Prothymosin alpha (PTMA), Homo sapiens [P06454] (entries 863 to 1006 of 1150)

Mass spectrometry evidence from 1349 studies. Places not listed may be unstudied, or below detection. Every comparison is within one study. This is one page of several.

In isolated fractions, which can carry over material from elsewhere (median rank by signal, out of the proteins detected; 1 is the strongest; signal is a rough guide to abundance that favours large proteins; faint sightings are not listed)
* frontal cortex, sarkosyl-insoluble fraction — #410 of 2100 (1 study)
* 16HBE14o- cells, microvesicles — #550 of 3800 (1 study)
* HNSCC cell lines, culture medium — #510 of 3000 (1 study)
* H1975 cells, culture medium — #330 of 1200 (1 study)
* HaCaT cells, culture medium — #350 of 1300 (1 study)
* Huh7 cells, culture medium — #380 of 1400 (1 study)
* HPDE cells, culture medium — #460 of 2000 (1 study)
* Jurkat cells, nucleus — #460 of 1900 (1 study)
* Jurkat cells, extracellular vesicles — #730 of 4600 (1 study)
* skin, cellular extract — #420 of 1500 (1 study)
* NCI-H358 tumoroids, extracellular matrix extract — #560 of 2500 (1 study)
* cancer-associated fibroblasts, culture medium — #720 of 4100 (1 study)
* pancreatic cancer cell lines, culture medium — #820 of 4100 (1 study)
* glioblastoma cells, culture medium — #630 of 2300 (2 studies, 600 to 660)
* HEK293T cells, microsomes — #1100 of 6400 (1 study)
* colorectal cancer organoids, culture medium — #850 of 3700 (1 study)
* A549 cells, culture medium — #760 of 2900 (2 studies, 390 to 1100)
* vascular smooth muscle cells, extracellular vesicles — #900 of 3900 (1 study)
* rhabdomyosarcoma cells, membranes — #980 of 4500 (1 study)
* HUVEC, culture medium — #830 of 3100 (1 study)
* angular gyrus, sarkosyl-insoluble fraction — #1000 of 4000 (1 study)
* HEK293F cells, nucleus — #1200 of 5100 (1 study)
* NB-EBC1 cells, plasma membrane — #1200 of 5000 (1 study)
* HBEC34-KT cells, culture medium — #1300 of 5000 (1 study)
* HEK293T cells, extracellular vesicles — #1200 of 4200 (1 study)
* SK-N-BE(2)-C cells, plasma membrane — #1500 of 4900 (1 study)

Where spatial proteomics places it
* cytosol (UniProt gives nucleus) — U2OS cells, Flp-In 293 cells, HEK293 cells, SGBS preadipocytes, THP-1 cells, iNeurons, A549 cells

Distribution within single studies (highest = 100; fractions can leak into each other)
* haematopoietic and lymphoid cancer cell lines 100, large intestine cancer cell lines 59, endometrium cancer cell lines 51, bone cancer cell lines 51, down to central nervous system cancer cell lines 22
* HBMEC/ciB cells crude membranes 100, HBMEC/ciB cells plasma membrane 81, hCMEC/D3 cells crude membranes 58, hCMEC/D3 cells plasma membrane 36
* HCC1569 cells 100, HCC70 cells 97, MCF7 cells 83, LCC2 cells 69, down to SK-BR-3 cells 52
* embryoid bodies 100, embryonic stem cells 87, foreskin fibroblasts 47
* embryoid bodies 100, embryonic stem cells 96, foreskin fibroblasts 52
* OCI-AML2 cells 100, KG-1a cells 73, NB4 cells 69, Mono-Mac-6 cells 66, down to SD-1 cells 26
* RPMI-7951 cells 100, A375 cells 79, SH-4 cells 76, SK-MEL-1 cells 70, down to SK-MEL-3 cells 37
* COR-L24 cells 100, SU.86.86 cells 15, TT cells 11, KYSE-270 cells 7
* fractions of trophectoderm stem cells: whole 100
* vertebra 100, pelvis 40, skull 28
* stromal vascular fraction 100, white adipose tissue 64, adipocytes 11
* HCT116 cells 100, HEK293T cells 54, U2OS cells 37, RPE1 cells 27
* SNU-387 cells 100, PH5CH hepatocytes 95, HLE cells 43, HLF cells 41, down to PLC/PRF/5 cells 11
* Jurkat cells 100, BLM cells 92, MCF7 cells 77, NCI-H1975 cells 74, down to LPS141 cells 42
* colorectal cancer cell lines culture medium 100, lung cancer cell lines culture medium 38, cancer-associated fibroblasts culture medium 25, pancreatic cancer cell lines culture medium 21
* HPAC cells 100, AsPC-1 cells 98, MIA PaCa-2 cells 39, PANC-1 cells 38, down to Panc 10.05 cells 11
* PH5CH-LTm cells 100, PH5CM-LTb1 cells 99, SNU-387 cells 81, PH5CH cells 78, down to PLC/PRF/5 cells 9
* PANC-1 cells 100, PANC-1 and stellate cell co-culture 74, pancreatic stellate cells 19
* IGROV1 cells 100, KURAMOCHI cells 75, A2780 cells 74, ES-2 cells 73, down to JHOC-5 cells 31
* reticulocytes 100, bone marrow reticulocytes 87, red blood cells 1
* gastric tumor tissue immune cells 100, gastric tumor stroma 49, gastric tumor tissue 49
* fractions of neural stem cells: cytosol 100, whole 98, nucleus 30
* MOLM-16 cells 100, NOMO-1 cells 64, K562 cells 48
* fractions of MDA-MB-231 cells: large extracellular vesicles 100, motile vesicles 5, small extracellular vesicles 3, blebbisomes 2

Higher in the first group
* 22Rv1 prostate cancer cells vs benign RWPE-1 cells, both in MEM, in human 22Rv1 prostate cancer cells vs human RWPE-1 benign prostate epithelial cells: 1.6× (n=3)
* dBET6-resistant vs parental, in human A1847 ovarian cancer cells: 2.1× (n=4)
* thalidomide-degrader-resistant vs parental, in human A1847 ovarian cancer cells: 1.6× (n=4)
* SARS-CoV-2 infection (24 h) vs uninfected, in human A549-ACE2 cells: 1.4× (n=2)
* EBV infection (2 days) vs uninfected, in primary B cells isolated from human peripheral blood and cultured: 1.6× (n=3)
* 24 h after induction vs uninduced, both DMSO vehicle, in chromatin fraction of human BLaER1 cells: 2.2× (n=3)
* 7 days storage vs immediate processing, citrate tube, in large extracellular vesicles isolated from blood plasma of healthy adults: quantified only in Citrate 7 d (n=3)
* SARS-CoV-2 infection (24 h) vs mock, in human Calu-3 cells: 2.6× (n=3)
* Plasmax vs DMEM culture medium, in human CRL-1620 brain cancer cells: 3.5× (n=3)
* Plasmax vs EMEM culture medium, in human CRL-1620 brain cancer cells: 2.3× (n=3)
* active eosinophilic esophagitis vs controls without active disease, in esophageal biopsies from people: 2× (n=15)
* invasive carcinoma vs FOXJ1-negative epithelium, in laser-microdissected epithelial cells from human fallopian tube lesions and high-grade serous carcinoma: 2.2× (n=6)
* 5 µM FRB44 vs untreated, in patient-derived GNS166 glioma stem cells cultured as adherent neural stem cell cultures: 5.4× (n=4)
* 5 µM FRB56 vs untreated, in patient-derived GNS166 glioma stem cells cultured as adherent neural stem cell cultures: 3.9× (n=4)
* filaggrin shRNA knockdown vs scrambled shRNA control, in human HaCaT keratinocyte cells transduced with lentiviral shRNA: 1.5× (n=4)
* cPDS vs untreated, in human HEK293T cells: 2.5× (n=5)
* 15 µM BI8626 (24 h) vs DMSO vehicle, in human HEK293T cells: 1.8× (n=4)
* 10 µM tebufenpyrad vs DMSO solvent control, 8 h, in culture medium of differentiated human HepaRG cells: 3.2× (n=3)
* Zika virus infection vs mock, in empty-vector control cells, in human Huh7.5 hepatoma cells transduced with lentivirus: 2.9× (n=4)
* dengue virus 2 infection vs mock, in empty-vector control cells, in human Huh7.5 hepatoma cells transduced with lentivirus: 2.6× (n=5)
* hydrogen peroxide (2 h, lysed 24 h later) vs untreated, in proliferative early-passage human IMR90 lung fibroblasts: 1.7× (n=3)
* pitavastatin (24 h) vs DMSO, in BRAF-inhibitor resistant cells, in human K029A melanoma cells: 1.5× (n=3)
* aortic valve stenosis vs mitral valve regurgitation, in left ventricular myocardial tissue of human adults: 2.5× (n=17)
* hepatocellular carcinoma tumor vs adjacent non-tumor tissue, in liver tissue from patients with hepatocellular carcinoma: 1.7× (n=124)
* severe alcohol-related hepatitis vs healthy liver, in RIPA-soluble protein fraction of human liver tissue: 2.7× (n=11)
* large cell neuroendocrine carcinoma vs adenocarcinoma, in early-stage non-small cell lung cancer tumours: 1.5× (n=10)
* co-culture with neural progenitor cells vs spheroids alone, in human MCF-7 breast cancer cells FACS-sorted from 3D spheroids: 5.6× (n=4)
* tamoxifen-resistant (TAMR) vs parental, both serum-starved and unstimulated, in human MCF7 breast cancer cells: 1.5× (n=3)
* JPH203 plus MK-2206 vs JPH203 alone, in human MIA PaCa-2 pancreatic cancer cells: 1.5× (n=3)
* PROTAC 5a1 plus PROTAC 43 pretreatment vs DMSO pretreatment, both followed by a1dj (10 nM, 2 h), in human MV4-11 leukemia cells: 1.9× (n=4)
* compound T (48 h) vs DMSO, in human NCI-H660 cells: 2.4× (n=3)
* acinar cell carcinoma vs normal, in formalin-fixed paraffin-embedded pancreas tissue from people: 1.6× (n=9)
* pancreatoblastoma vs normal, in formalin-fixed paraffin-embedded pancreas tissue from people: 2.4× (n=9)
* pancreatic ductal adenocarcinoma vs normal, in formalin-fixed paraffin-embedded pancreas tissue from people: 2.1× (n=9)
* 5 uM brequinar (24 h) vs DMSO, in human PaTu-8988T pancreatic cancer cells: 1.9× (n=3)
* prostate cancer (all five grades pooled) vs benign prostatic hyperplasia, in prostate tissue from men after radical prostatectomy: 2.5× (n=5)
* 48 h after enzymatic dissociation vs undissociated monolayer, in human induced pluripotent stem cell-derived retinal pigment epithelium monolayers: 1.7× (n=3)
* 500 nM decitabine vs untreated, in human SKOV3-IP1 ovarian cancer cells: 1.6× (n=3)
* elexacaftor/tezacaftor/ivacaftor therapy (3 months) vs before therapy, in cystic fibrosis, in sputum of adults and adolescents: 1.6× (n=33)
* primary ciliary dyskinesia vs cystic fibrosis before therapy, in sputum of adults and adolescents: 1.6× (n=29)
* 39 °C vs 37 °C in non-silencing control cells, in human U-2 OS osteosarcoma cells: 1.5× (n=4)
* IDN-6556 added to TNF plus Smac mimetic (7 h), in culture supernatant of human U937 cells: 5.8× (n=4)
* reconditioning with whole blood vs decellularized, in tissue-engineered human veins: 1.6× (n=15)
* TA shRNA knockdown vs wild type (10 days), in human WaGa Merkel cell carcinoma cells: 1.5× (n=3)

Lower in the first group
* 6 Gy irradiation (48 h) vs untreated, in PBRM1 knockout cells, in human 1BR3-hTERT immortalized fibroblasts: 1.9× (n=2)
* actinomycin D + nutlin-3a vs untreated, in human A549 lung carcinoma cells (lysate): 3.5× (n=3)
* RTCB knockout vs non-targeting control, both pre-treated with interferon alpha, in human A549 lung adenocarcinoma cells pre-treated with interferon alpha: 2.5× (n=4)
* bleomycin (60 ug/mL, 72 h) vs DMSO control, in human A549 lung adenocarcinoma cells: 1.9× (n=5)
* dexamethasone (1 µM, 48 h) vs untreated, in human A549 lung adenocarcinoma cells: 1.9× (n=4)
* influenza A virus infection (18 h) vs mock, in human A549 cells: 3.3× (n=3)
* cisplatin vs dimethylformamide vehicle, in human A549 lung carcinoma cells: 1.7× (n=5)
* DZNep vs vehicle, mock-infected, in human A549-ACE2 cells: 1.6× (n=4)
* shRPL3 with RPL3L expression vs parental RPL3-expressing cells, both with doxycycline for 8 days, in human AC16 cardiomyocyte cell line cells: 1.5× (n=3)
* triciribine (6 h) vs DMSO (6 h), in human ALL-SIL T-cell acute lymphoblastic leukemia cells: 1.4× (n=4)
* osteogenic induction for 14 days vs growth medium (day 0), mock control cells, in human ASC/TERT1 adipose-derived mesenchymal stem cells carrying an empty vector: 3.1× (n=3)
* osteogenic induction for 14 days vs growth medium (day 0), control shRNA cells, in human ASC/TERT1 adipose-derived mesenchymal stem cells carrying a control shRNA vector: 1.7× (n=3)
* adipogenic differentiation (14 days) vs undifferentiated, in human bone marrow-derived mesenchymal stromal cells expanded in culture: quantified only in MSC (n=5)
* SARS-CoV infection vs mock, both vehicle-treated, in primary normal human bronchial epithelial cells (NHBE) grown in culture: 2.2× (n=6)
* SARS-CoV-2 infection vs mock, both vehicle-treated, in primary normal human bronchial epithelial cells (NHBE) grown in culture: 3.7× (n=6)
* tazemetostat vs DMSO, wild-type HIV-1 infection, in human CD4+ T cells infected in vitro with wild-type HIV-1: 1.7× (n=6)
* IKKα knockout vs wild type, in human colorectal cancer patient-derived organoid cells: 2.5× (n=3)
* wild-type anastellin (30 µM, 24 h) vs untreated, in conditioned basal media from primary human coronary artery smooth muscle cells: 3.3× (n=3)
* L37AY40A mutant anastellin (30 µM, 24 h) vs untreated, in conditioned basal media from primary human coronary artery smooth muscle cells: 2.2× (n=3)
* FBL knockdown vs scrambled control, 96 h, in cultured human cells: 3.2× (n=3)
* rosiglitazone vs solvent control, in adipocytes differentiated in culture from stromal vascular fraction cells of human subcutaneous adipose tissue: 4.3× (n=7)
* YRDC knockdown vs control knockdown, both in high threonine medium, in human GSC456 glioblastoma stem cells: 1.8× (n=4)
* V8 protease (24 h) vs vehicle control, in culture medium of human HaCaT keratinocytes: 2.8× (n=5)
* BRG1 knockout after 8 months vs early time point, in human HCT116 colorectal cancer cells: 1.4× (n=2)
* formalin fixation vs fresh-frozen, 120 min heat incubation, in human HEK293 cells: 3.7× (n=4)
* GTPBP8 knockout vs wild type, in mitochondria isolated from human HEK293 cells: 1.6× (n=3)
* chronic heat stress 39 °C for 1 day vs 37 °C, Hsp90α knockout, in human HEK293T cells: 3.1× (n=3)
* chronic heat stress 39 °C for 4 days vs 37 °C, Hsp90α knockout, in human HEK293T cells: 2.6× (n=3)
* MG132 vs DMSO in complete medium, in human HEK293T cells: 1.6× (n=4)
* MG132 vs DMSO in cysteine-free medium, in human HEK293T cells: 1.8× (n=4)
* day 12 of HC3X differentiation vs day 0 undifferentiated, in human induced pluripotent stem cells undergoing hepatogenic differentiation: 6.4× (n=4)
* day 20 of HC3X differentiation vs day 0 undifferentiated, in human induced pluripotent stem cells undergoing hepatogenic differentiation: 5× (n=4)
* HNF4A SUMO consensus motif mutant (K365R, D367A) vs wild type, at day 9, in hepatic progenitor cells (day 9 of differentiation) derived from human embryonic stem cells: 2.1× (n=4)
* serum-free substitute vs fetal bovine serum at seeding, 3 weeks culture, in 3D spheroids of primary human hepatocytes: 2.2× (n=4)
* miR-940 overexpression vs control pre-miR transfection, in human HT-1080 fibrosarcoma cells: 1.6× (n=4)
* PHD2 and GSTP1 double knockout vs control, in human HT29 colorectal cancer cells: 2.8× (n=3)
* MERS-CoV infection (24 h) vs mock, in human Huh7 hepatoma cells: 2.4× (n=3)
* replicative senescent vs proliferative, in NP-40-soluble fraction of human IMR90 lung fibroblasts: 1.6× (n=4)
* replicative senescent vs proliferative, both ATP-supplemented, in NP-40-soluble fraction of human IMR90 lung fibroblasts: 3.2× (n=4)
* replicative senescent vs proliferative, in total lysate of human IMR90 lung fibroblasts: 2.5× (n=4)
* Inflachromene (5 days) vs untreated, in proliferative early-passage human IMR90 lung fibroblasts: 2.1× (n=3)
* serum starvation (0.01% FBS, 1 day) vs complete medium, in proliferative early-passage human IMR90 lung fibroblasts: 4.1× (n=3)
* replicative senescence vs proliferative cells, in human IMR90 lung fibroblasts: 1.7× (n=4)
* replicative senescence vs proliferative, in human IMR90 lung fibroblasts: 1.9× (n=4)
* replicative senescence vs proliferative, both treated with 8 uM Bortezomib for 4 h, in human IMR90 lung fibroblasts: 2× (n=4)
* induced hepatocytes vs iPSCs, both control, in induced hepatocytes differentiated from human iPSCs in culture vs human induced pluripotent stem cells: 3.9× (n=5)
* Ngn2-induced neurons (18 days) vs hiPSCs, in human hiPSC-derived Ngn2-induced neurons vs human hiPSCs: 2.6× (n=2)
* differentiation time point 10 vs time point 1, in human iPSC-derived NGN2-induced glutamatergic neurons: 4× (n=2)
* FAM134A/C double knockout vs wild type, in day-12 induced neurons derived from human H9 embryonic stem cells: 1.4× (n=3)